# Protein content of cultured primary mouse cardiac endothelial cells (1 to 267 of 2139)

Endothelial cells were isolated from hearts of 8-week-old male C57BL/6 mice by magnetic bead selection for CD31 and then CD102 (ICAM-2), and grown in endothelial growth medium. Cultures were left untreated, deprived of oxygen and glucose for two hours to mimic ischemia, exposed to pulsed 250 kHz focused ultrasound, or given both, before whole-cell lysis. This list pools all of these conditions to show overall protein content.

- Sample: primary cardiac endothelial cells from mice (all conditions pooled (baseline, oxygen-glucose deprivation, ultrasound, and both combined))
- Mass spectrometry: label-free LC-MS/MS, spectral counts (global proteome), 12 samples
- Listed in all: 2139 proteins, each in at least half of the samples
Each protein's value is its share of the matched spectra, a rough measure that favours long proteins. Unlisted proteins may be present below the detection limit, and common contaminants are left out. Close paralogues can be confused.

Rank	Gene	Accession	Protein name	Share (ppm)
1	Myh9	Q8VDD5	Myosin-9	16000
2	Actb/Actg1	P60710	Actin, cytoplasmic 1	15000
3	Vim	P20152	Vimentin	15000
4	Plec	Q9QXS1	Plectin	13000
5	Msn	P26041	Moesin	11000
6	Pkm	P52480	Pyruvate kinase PKM	8000
7	Tln1	P26039	Talin-1	7800
8	Hsp90b1	P08113	Endoplasmin	7400
9	Hsp90ab1	P11499	Heat shock protein HSP 90-beta	7400
10	Rrbp1	Q99PL5	Ribosome-binding protein 1	7100
11	Pdia3	P27773	Protein disulfide-isomerase A3	6900
12	Fn1	P11276	Fibronectin	6700
13	Eno1	P17182	Alpha-enolase	6700
14	Vcp	Q01853	Transitional endoplasmic reticulum ATPase	6600
15	Tpm1	P58771	Tropomyosin alpha-1 chain	6500
16	Tpm4	Q6IRU2	Tropomyosin alpha-4 chain	6200
17	Dync1h1	Q9JHU4	Cytoplasmic dynein 1 heavy chain 1	6100
18	Eef1a1	P10126	Elongation factor 1-alpha 1	5500
19	Tubb5	P99024	Tubulin beta-5 chain	5100
20	Hspa8	P63017	Heat shock cognate 71 kDa protein	5000
21	Gapdh	P16858	Glyceraldehyde-3-phosphate dehydrogenase	4900
22	Flna	Q8BTM8	Filamin-A	4900
23	Ckap4	Q8BMK4	Cytoskeleton-associated protein 4	4500
24	Serpinh1	P19324	Serpin H1	4500
25	Sptbn1	Q62261	Spectrin beta chain, non-erythrocytic 1	4400
26	Pgk1	P09411	Phosphoglycerate kinase 1	4400
27	Hspd1	P63038	60 kDa heat shock protein, mitochondrial	3800
28	Cltc	Q68FD5	Clathrin heavy chain 1	3800
29	Atp5f1b	P56480	ATP synthase F(1) complex catalytic subunit beta, mitochondrial	3500
30	Rpl4	Q9D8E6	Large ribosomal subunit protein uL4	3500
31	Lmnb1	P14733	Lamin-B1	3400
32	Hspg2	Q05793	Basement membrane-specific heparan sulfate proteoglycan core protein	3300
33	Snd1	Q78PY7	Staphylococcal nuclease domain-containing protein 1	3300
34	Lmna	P48678	Prelamin-A/C	3200
35	GRP78_MOUSE	GRP78_MOUSE	78 kDa glucose-regulated protein	3200
36	Hnrnpa2b1	O88569	Heterogeneous nuclear ribonucleoproteins A2/B1	3100
37	P4ha1	Q60715	Prolyl 4-hydroxylase subunit alpha-1	3000
38	Uba1	Q02053	Ubiquitin-like modifier-activating enzyme 1	3000
39	Atp5f1a	Q03265	ATP synthase F(1) complex subunit alpha, mitochondrial	3000
40	Cttn	Q60598	Src substrate cortactin	2900
41	Hsp90aa1	P07901	Heat shock protein HSP 90-alpha	2900
42	P4hb	P09103	Protein disulfide-isomerase	2800
43	Tuba1a	P68369	Tubulin alpha-1A chain	2800
44	Txndc5	Q91W90	Thioredoxin domain-containing protein 5	2600
45	Myo1c	Q9WTI7	Unconventional myosin-Ic	2600
46	Ncl	P09405	Nucleolin	2600
47	H4c1	P62806	Histone H4	2600
48	Hnrnpu	Q8VEK3	Heterogeneous nuclear ribonucleoprotein U	2600
49	Eef2	P58252	Elongation factor 2	2600
50	Sptan1	P16546	Spectrin alpha chain, non-erythrocytic 1	2500
51	Hmgb1	P63158	High mobility group protein B1	2500
52	Map4	P27546	Microtubule-associated protein 4	2500
53	Nes	Q6P5H2	Nestin	2400
54	Rpl3	P27659	Large ribosomal subunit protein uL3	2400
55	Eif3a	P23116	Eukaryotic translation initiation factor 3 subunit A	2400
56	Rps7	P62082	Small ribosomal subunit protein eS7	2400
57	Canx	P35564	Calnexin	2400
58	Cap1	P40124	Adenylyl cyclase-associated protein 1	2400
59	GRP75_MOUSE	GRP75_MOUSE	Stress-70 protein, mitochondrial	2400
60	Sod1	P08228	Superoxide dismutase [Cu-Zn]	2300
61	Myh10	Q61879	Myosin-10	2200
62	Hdlbp	Q8VDJ3	Vigilin	2200
63	Ktn1	Q61595	Kinectin	2200
64	Hnrnpa3	Q8BG05	Heterogeneous nuclear ribonucleoprotein A3	2200
65	Tmsb10	Q6ZWY8	Thymosin beta-10	2200
66	Fasn	P19096	Fatty acid synthase	2200
67	Sfpq	Q8VIJ6	Splicing factor, proline- and glutamine-rich	2100
68	Cast	P51125	Calpastatin	2100
69	Septin7	O55131	Septin-7	2100
70	Tpm3	P21107	Tropomyosin alpha-3 chain	2100
71	Aco2	Q99KI0	Aconitate hydratase, mitochondrial	2000
72	Hspa4	Q61316	Heat shock 70 kDa protein 4	2000
73	Hist1h2af/H2ac12/H2ac15/…	Q8CGP5	Histone H2A type 1-F	2000
74	Flnb	Q80X90	Filamin-B	2000
75	Pdcd6ip	Q9WU78	Programmed cell death 6-interacting protein	2000
76	Eif4a1	P60843	Eukaryotic initiation factor 4A-I	2000
77	Cct5	P80316	T-complex protein 1 subunit epsilon	1900
78	Rpn1	Q91YQ5	Dolichyl-diphosphooligosaccharide--protein glycosyltransferase subunit 1	1900
79	Glud1	P26443	Glutamate dehydrogenase 1, mitochondrial	1900
80	Pdia4	P08003	Protein disulfide-isomerase A4	1900
81	Hyou1	Q9JKR6	Hypoxia up-regulated protein 1	1900
82	Nono	Q99K48	Non-POU domain-containing octamer-binding protein	1900
83	Iqgap1	Q9JKF1	Ras GTPase-activating-like protein IQGAP1	1800
84	Taldo1	Q93092	Transaldolase	1800
85	Dpysl2	O08553	Dihydropyrimidinase-related protein 2	1800
86	Cct6a	P80317	T-complex protein 1 subunit zeta	1800
87	Hsph1	Q61699	Heat shock protein 105 kDa	1800
88	Rpl7	P14148	Large ribosomal subunit protein uL30	1800
89	Cct2	P80314	T-complex protein 1 subunit beta	1700
90	Rps3a	P97351	Small ribosomal subunit protein eS1	1700
91	Atp1a1	Q8VDN2	Sodium/potassium-transporting ATPase subunit alpha-1	1700
92	Prdx5	P99029	Peroxiredoxin-5, mitochondrial	1700
93	Rpl13	P47963	Large ribosomal subunit protein eL13	1700
94	Kif5b	Q61768	Kinesin-1 heavy chain	1700
95	Pdia6	Q922R8	Protein disulfide-isomerase A6	1700
96	Hnrnpk	P61979	Heterogeneous nuclear ribonucleoprotein K	1700
97	Ybx1	P62960	Y-box-binding protein 1	1700
98	Aldh1a1	P24549	Aldehyde dehydrogenase 1A1	1700
99	Eprs1	Q8CGC7	Bifunctional glutamate/proline--tRNA ligase	1600
100	Npm1	Q61937	Nucleophosmin	1600
101	Bcap31	Q61335	B-cell receptor-associated protein 31	1600
102	Ehd2	Q8BH64	EH domain-containing protein 2	1600
103	Cct4	P80315	T-complex protein 1 subunit delta	1600
104	Copa	Q8CIE6	Coatomer subunit alpha	1600
105	Septin2	P42208	Septin-2	1600
106	H1-4	P43274	Histone H1.4	1600
107	Rps18	P62270	Small ribosomal subunit protein uS13	1500
108	Ddx3x	Q62167	ATP-dependent RNA helicase DDX3X	1500
109	SYG_MOUSE	SYG_MOUSE	Glycine--tRNA ligase	1500
110	Akap12	Q9WTQ5	A-kinase anchor protein 12	1500
111	Rpl27	P61358	Large ribosomal subunit protein eL27	1500
112	Eef1g	Q9D8N0	Elongation factor 1-gamma	1500
113	Ezr	P26040	Ezrin	1500
114	Prdx1	P35700	Peroxiredoxin-1	1500
115	PAIRB_MOUSE	PAIRB_MOUSE	Plasminogen activator inhibitor 1 RNA-binding protein	1500
116	Ugdh	O70475	UDP-glucose 6-dehydrogenase	1500
117	Mapre1	Q61166	Microtubule-associated protein RP/EB family member 1	1500
118	Gdi2	Q61598	Rab GDP dissociation inhibitor beta	1500
119	PTRF_MOUSE	PTRF_MOUSE	Polymerase I and transcript release factor	1500
120	Ywhab	Q9CQV8	14-3-3 protein beta/alpha	1500
121	Ran	P62827	GTP-binding nuclear protein Ran	1500
122	Tagln2	Q9WVA4	Transgelin-2	1500
123	Rpl6	P47911	Large ribosomal subunit protein eL6	1500
124	Rps4x	P62702	Small ribosomal subunit protein eS4	1400
125	Eif4g1	Q6NZJ6	Eukaryotic translation initiation factor 4 gamma 1	1400
126	Rpl19	P84099	Large ribosomal subunit protein eL19	1400
127	Rps3	P62908	Small ribosomal subunit protein uS3	1400
128	Immt	Q8CAQ8	MICOS complex subunit Mic60	1400
129	Hnrnpm	Q9D0E1	Heterogeneous nuclear ribonucleoprotein M	1400
130	Mvp	Q9EQK5	Major vault protein	1400
131	Thrap3	Q569Z6	Thyroid hormone receptor-associated protein 3	1400
132	Rock2	P70336	Rho-associated protein kinase 2	1400
133	Lasp1	Q61792	LIM and SH3 domain protein 1	1400
134	Gstm1	P10649	Glutathione S-transferase Mu 1	1400
135	Rps2	P25444	Small ribosomal subunit protein uS5	1400
136	Rpl23a	P62751	Large ribosomal subunit protein uL23	1400
137	Dpysl3	Q62188	Dihydropyrimidinase-related protein 3	1400
138	Hadha	Q8BMS1	Trifunctional enzyme subunit alpha, mitochondrial	1400
139	Ctnna1	P26231	Catenin alpha-1	1400
140	Hnrnpab	Q99020	Heterogeneous nuclear ribonucleoprotein A/B	1400
141	Rplp2	P99027	Large ribosomal subunit protein P2	1400
142	Rps9	Q6ZWN5	Small ribosomal subunit protein uS4	1400
143	Rbm3	O89086	RNA-binding protein 3	1300
144	Ldha	P06151	L-lactate dehydrogenase A chain	1300
145	Anxa6	P14824	Annexin A6	1300
146	Zyx	Q62523	Zyxin	1300
147	Cdc37	Q61081	Hsp90 co-chaperone Cdc37	1300
148	Tubb4b	P68372	Tubulin beta-4B chain	1300
149	Cct3	P80318	T-complex protein 1 subunit gamma	1300
150	Ywhaz	P63101	14-3-3 protein zeta/delta	1300
151	Rpl8	P62918	Large ribosomal subunit protein uL2	1300
152	Rps15	P62843	Small ribosomal subunit protein uS19	1300
153	Aldh2	P47738	Aldehyde dehydrogenase, mitochondrial	1300
154	Myl6	Q60605	Myosin light polypeptide 6	1300
155	Pdlim5	Q8CI51	PDZ and LIM domain protein 5	1300
156	Vcam1	P29533	Vascular cell adhesion protein 1	1300
157	Hist2h2aa1/H2ac20	Q6GSS7	Histone H2A type 2-A	1300
158	Nap1l1	P28656	Nucleosome assembly protein 1-like 1	1300
159	Csrp1	P97315	Cysteine and glycine-rich protein 1	1300
160	Tkt	P40142	Transketolase	1300
161	Eif3c	Q8R1B4	Eukaryotic translation initiation factor 3 subunit C	1300
162	Sec31a	Q3UPL0	Protein transport protein Sec31A	1200
163	Plod2	Q9R0B9	Procollagen-lysine,2-oxoglutarate 5-dioxygenase 2	1200
164	Calu	O35887	Calumenin	1200
165	Dctn1	O08788	Dynactin subunit 1	1200
166	Park7	Q99LX0	Parkinson disease protein 7 homolog	1200
167	Actbl2	Q8BFZ3	Beta-actin-like protein 2	1200
168	Rpl7a	P12970	Large ribosomal subunit protein eL8	1200
169	Cs	Q9CZU6	Citrate synthase, mitochondrial	1200
170	Eif4b	Q8BGD9	Eukaryotic translation initiation factor 4B	1200
171	Rps6	P62754	Small ribosomal subunit protein eS6	1200
172	Rpsa	P14206	Small ribosomal subunit protein uS2	1200
173	Eif5b	Q05D44	Eukaryotic translation initiation factor 5B	1200
174	Stip1	Q60864	Stress-induced-phosphoprotein 1	1200
175	Rpn2	Q9DBG6	Dolichyl-diphosphooligosaccharide--protein glycosyltransferase subunit 2	1200
176	Arcn1	Q5XJY5	Coatomer subunit delta	1200
177	Tmod3	Q9JHJ0	Tropomodulin-3	1200
178	Aldoa	P05064	Fructose-bisphosphate aldolase A	1200
179	Tpr	F6ZDS4	Nucleoprotein TPR	1200
180	Plvap	Q91VC4	Plasmalemma vesicle-associated protein	1100
181	Ehd1	Q9WVK4	EH domain-containing protein 1	1100
182	Ctnnd1	P30999	Catenin delta-1	1100
183	Rpl10a	P53026	Large ribosomal subunit protein uL1	1100
184	Tmpo	Q61029	Lamina-associated polypeptide 2, isoforms beta/delta/epsilon/gamma	1100
185	Pgd	Q9DCD0	6-phosphogluconate dehydrogenase, decarboxylating	1100
186	Tmsb4x	P20065	Thymosin beta-4	1100
187	Cand1	Q6ZQ38	Cullin-associated NEDD8-dissociated protein 1	1100
188	Spag9	Q58A65	C-Jun-amino-terminal kinase-interacting protein 4	1100
189	Atp5if1	O35143	ATPase inhibitor, mitochondrial	1100
190	Tcp1	P11983	T-complex protein 1 subunit alpha	1100
191	Hnrnpl	Q8R081	Heterogeneous nuclear ribonucleoprotein L	1100
192	Ppp1r12a	Q9DBR7	Protein phosphatase 1 regulatory subunit 12A	1100
193	Rps13	P62301	Small ribosomal subunit protein uS15	1100
194	H3c2	P84228	Histone H3.2	1100
195	Fabp4	P04117	Fatty acid-binding protein, adipocyte	1100
196	Mybbp1a	Q7TPV4	Myb-binding protein 1A	1100
197	Ddx5	Q61656	Probable ATP-dependent RNA helicase DDX5	1100
198	Fscn1	Q61553	Fascin	1100
199	Oxct1	Q9D0K2	Succinyl-CoA:3-ketoacid coenzyme A transferase 1, mitochondrial	1100
200	Ak1	Q9R0Y5	Adenylate kinase isoenzyme 1	1100
201	Vars1	Q9Z1Q9	Valine--tRNA ligase	1100
202	H2bc7	P10853	Histone H2B type 1-F/J/L	1100
203	Usp5	P56399	Ubiquitin carboxyl-terminal hydrolase 5	1100
204	Mdh2	P08249	Malate dehydrogenase, mitochondrial	1100
205	Myof	Q69ZN7	Myoferlin	1100
206	Cdc42	P60766	Cell division control protein 42 homolog	1100
207	Cmpk1	Q9DBP5	UMP-CMP kinase	1100
208	Copg1	Q9QZE5	Coatomer subunit gamma-1	1100
209	Cct8	P42932	T-complex protein 1 subunit theta	1100
210	Ptma	P26350	Prothymosin alpha	1100
211	Esd	Q9R0P3	S-formylglutathione hydrolase	1100
212	Epb41l2	O70318	Band 4.1-like protein 2	1100
213	Rpl26	P61255	Large ribosomal subunit protein uL24	1000
214	Rps10	P63325	Small ribosomal subunit protein eS10	1000
215	Prkcsh	O08795	Glucosidase 2 subunit beta	1000
216	Tjp1	P39447	Tight junction protein 1	1000
217	Copb1	Q9JIF7	Coatomer subunit beta	1000
218	Rps19	Q9CZX8	Small ribosomal subunit protein eS19	1000
219	Uso1	Q9Z1Z0	General vesicular transport factor p115	1000
220	Vat1	Q62465	Synaptic vesicle membrane protein VAT-1 homolog	1000
221	Tpi1	P17751	Triosephosphate isomerase	1000
222	Hadhb	Q99JY0	Trifunctional enzyme subunit beta, mitochondrial	1000
223	Ehd3	Q9QXY6	EH domain-containing protein 3	1000
224	Psmc4	P54775	26S proteasome regulatory subunit 6B	1000
225	Hmgn2	P09602	Non-histone chromosomal protein HMG-17	1000
226	Nedd4	P46935	E3 ubiquitin-protein ligase NEDD4	1000
227	Ppp2r1a	Q76MZ3	Serine/threonine-protein phosphatase 2A 65 kDa regulatory subunit A alpha isoform	1000
228	Ddx39b	Q9Z1N5	Spliceosome RNA helicase Ddx39b	1000
229	Tjp2	Q9Z0U1	Tight junction protein 2	990
230	Atp6v1a	P50516	V-type proton ATPase catalytic subunit A	990
231	Stmn1	P54227	Stathmin	990
232	Atic	Q9CWJ9	Bifunctional purine biosynthesis protein ATIC	990
233	Rpl10	Q6ZWV3	Large ribosomal subunit protein uL16	990
234	Rps8	P62242	Small ribosomal subunit protein eS8	980
235	Gstp1	P19157	Glutathione S-transferase P 1	970
236	Lrrfip1	Q3UZ39	Leucine-rich repeat flightless-interacting protein 1	970
237	Rpl5	P47962	Large ribosomal subunit protein uL18	970
238	Capn2	O08529	Calpain-2 catalytic subunit	970
239	Serpinb6	Q60854	Serpin B6	970
240	Ppia	P17742	Peptidyl-prolyl cis-trans isomerase A	970
241	Macf1	Q9QXZ0	Microtubule-actin cross-linking factor 1, isoforms 1/2/3/4	960
242	Cdc42bpb	Q7TT50	Serine/threonine-protein kinase MRCK beta	960
243	Wdr1	O88342	WD repeat-containing protein 1	960
244	Rdx	P26043	Radixin	950
245	Gspt1	Q8R050	Eukaryotic peptide chain release factor GTP-binding subunit ERF3A	950
246	Psmd1	Q3TXS7	26S proteasome non-ATPase regulatory subunit 1	950
247	Oat	P29758	Ornithine aminotransferase, mitochondrial	950
248	Hspe1	Q64433	10 kDa heat shock protein, mitochondrial	950
249	H2bc3/H2bc7/Hist1h2bp	Q64475	Histone H2B type 1-B	950
250	Acat1	Q8QZT1	Acetyl-CoA acetyltransferase, mitochondrial	940
251	Plin3	Q9DBG5	Perilipin-3	940
252	Pakap	O54931	PALM2-AKAP2 fusion protein	940
253	Psmc2	P46471	26S proteasome regulatory subunit 7	940
254	Dstn	Q9R0P5	Destrin	930
255	Atp2a2	O55143	Sarcoplasmic/endoplasmic reticulum calcium ATPase 2	920
256	Nucb2	P81117	Nucleobindin-2	920
257	Tpp2	Q64514	Tripeptidyl-peptidase 2	920
258	Fbl	P35550	rRNA 2'-O-methyltransferase fibrillarin	910
259	Acot7	Q91V12	Cytosolic acyl coenzyme A thioester hydrolase	910
260	Kpnb1	P70168	Importin subunit beta-1	900
261	Idh1	O88844	Isocitrate dehydrogenase [NADP] cytoplasmic	900
262	Pdap1	Q3UHX2	28 kDa heat- and acid-stable phosphoprotein	900
263	Cct7	P80313	T-complex protein 1 subunit eta	890
264	Ptbp1	P17225	Polypyrimidine tract-binding protein 1	890
265	Rars1	Q9D0I9	Arginine--tRNA ligase, cytoplasmic	890
266	Mthfd1	Q922D8	C-1-tetrahydrofolate synthase, cytoplasmic	890
267	Rpl15	Q9CZM2	Large ribosomal subunit protein eL15	890

The most abundant proteins are cytoskeletal and adhesion components, including non-muscle myosin IIA, cytoplasmic actin, vimentin, plectin, moesin, talin-1 and filamin-A, alongside ER chaperones and folding enzymes such as endoplasmin, PDIA3, GRP78 and protein disulfide-isomerase. Fibronectin, the basement-membrane proteoglycan perlecan and collagen-processing enzymes (Serpin H1, prolyl 4-hydroxylase) also rank high, consistent with cells that build their own matrix in culture. Values are each protein's share of all spectral counts, not absolute amounts, and spectral counts favour large proteins such as plectin and dynein heavy chain. The 12 samples come from only three independent cell preparations, each pooled from five hearts, with each preparation split across the four conditions.